Title: Phosphoproteome of human U251 glioblastoma cells after low-dose ALGERNON

U251 glioblastoma cells were treated for 72 h with 1 µM ALGERNON, a small-molecule DYRK1A inhibitor, and compared with untreated cells. DYRK1A is a proline-directed kinase that phosphorylates cell-cycle regulators such as cyclin D1. In this study, low-dose DYRK1A inhibition increased proliferation of these cells. Phosphopeptides were enriched from whole-cell digests and measured label-free.

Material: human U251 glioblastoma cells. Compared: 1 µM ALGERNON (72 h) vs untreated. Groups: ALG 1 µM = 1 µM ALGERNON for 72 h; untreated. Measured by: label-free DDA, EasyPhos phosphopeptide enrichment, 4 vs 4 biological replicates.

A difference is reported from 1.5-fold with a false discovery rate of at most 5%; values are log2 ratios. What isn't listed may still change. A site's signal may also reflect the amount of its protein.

Of 12066 phosphorylation sites tested, 18 were higher and 8 lower in “ALG 1 µM” than in “untreated”.

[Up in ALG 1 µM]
{"gene": "MAP2", "site": "S285", "accession": "P11137", "name": "Microtubule-associated protein 2", "log2 fold change": "+2.9"}
{"gene": "SMIM13", "site": "S50", "accession": "P0DJ93", "name": "Small integral membrane protein 13", "log2 fold change": "+2.1"}
{"gene": "MAPK3", "site": "Y204", "accession": "P27361", "name": "Mitogen-activated protein kinase 3", "log2 fold change": "+1.9"}
{"gene": "PLIN3", "site": "S130", "accession": "O60664", "name": "Perilipin-3", "log2 fold change": "+1.8"}
{"gene": "PPP1R12A", "site": "S507", "accession": "O14974", "name": "Protein phosphatase 1 regulatory subunit 12A", "log2 fold change": "+1.8"}
{"gene": "CASKIN2", "site": "S471", "accession": "Q8WXE0", "name": "Caskin-2", "log2 fold change": "+1.7"}
{"gene": "PANK2", "site": "S168", "accession": "Q9BZ23", "name": "Pantothenate kinase 2, mitochondrial", "log2 fold change": "+1.7"}
{"gene": "MAPK1", "site": "T185", "accession": "P28482", "name": "Mitogen-activated protein kinase 1", "log2 fold change": "+1.7"}
{"gene": "MRTFB", "site": "S66", "accession": "Q9ULH7", "name": "Myocardin-related transcription factor B", "log2 fold change": "+1.6"}
{"gene": "MAPK1", "site": "Y187", "accession": "P28482", "name": "Mitogen-activated protein kinase 1", "log2 fold change": "+1.4"}
{"gene": "CRYAB", "site": "S19", "accession": "E9PR44", "name": "Alpha-crystallin B chain", "log2 fold change": "+1.3"}
{"gene": "AHNAK", "site": "S135", "accession": "Q09666", "name": "Neuroblast differentiation-associated protein AHNAK", "log2 fold change": "+1.2"}
{"gene": "MYLK", "site": "S1776", "accession": "Q15746", "name": "Myosin light chain kinase, smooth muscle", "log2 fold change": "+1.2"}
{"gene": "MAP1B", "site": "S1852", "accession": "P46821", "name": "Microtubule-associated protein 1B", "log2 fold change": "+1.0"}
{"gene": "HDAC7", "site": "S486", "accession": "Q8WUI4", "name": "Histone deacetylase 7", "log2 fold change": "+1.0"}
{"gene": "MEF2C", "site": "S222", "accession": "Q06413", "name": "Myocyte-specific enhancer factor 2C", "log2 fold change": "+0.9"}
{"gene": "MYLK", "site": "S1779", "accession": "Q15746", "name": "Myosin light chain kinase, smooth muscle", "log2 fold change": "+0.9"}
{"gene": "PLEKHG1", "site": "S611", "accession": "Q9ULL1", "name": "Pleckstrin homology domain-containing family G member 1", "log2 fold change": "+0.9"}

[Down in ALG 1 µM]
{"gene": "LRRFIP2", "site": "S324", "accession": "Q9Y608", "protein": "Leucine-rich repeat flightless-interacting protein 2", "log2 fold change": -6.9}
{"gene": "FUBP1", "site": "T629", "accession": "Q96AE4", "protein": "Far upstream element-binding protein 1", "log2 fold change": -5.1}
{"gene": "VPS51", "site": "S10", "accession": "Q9UID3", "protein": "Vacuolar protein sorting-associated protein 51 homolog", "log2 fold change": -3.3}
{"gene": "EPHA2", "site": "T898", "accession": "P29317", "protein": "Ephrin type-A receptor 2", "log2 fold change": -3.2}
{"gene": "TPI1", "site": "S21", "accession": "P60174", "protein": "Triosephosphate isomerase", "log2 fold change": -1.8}
{"gene": "PPFIBP1", "site": "S794", "accession": "Q86W92", "protein": "Liprin-beta-1", "log2 fold change": -1.6}
{"gene": "PRPF38B", "site": "S481", "accession": "Q5VTL8", "protein": "Pre-mRNA-splicing factor 38B", "log2 fold change": -1.5}
{"gene": "PKM", "site": "S249", "accession": "P14618", "protein": "Pyruvate kinase PKM", "log2 fold change": -1.1}

The activation-loop sites of ERK2 (MAPK1 T185 and Y187) and ERK1 (MAPK3 Y204) rise about 2.7- to 3.8-fold, which points to increased ERK pathway activity. Among falling sites, LRRFIP2 S324 and FUBP1 T629 drop very steeply. Because few sites pass the significance test, individual rows carry much of the signal.